Danio rerio Vacuolar fusion protein CCZ1 homolog (ccz1)

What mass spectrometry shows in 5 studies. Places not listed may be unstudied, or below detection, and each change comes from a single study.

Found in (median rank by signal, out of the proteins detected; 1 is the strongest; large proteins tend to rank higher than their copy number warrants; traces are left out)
  retina	#840 of 1300 (1 study)
  embryo	#3000 of 5700 (2 studies, 1500 to 4600)
  larval trunk	#3800 of 6800 (1 study)
  liver	#3600 of 5200 (1 study)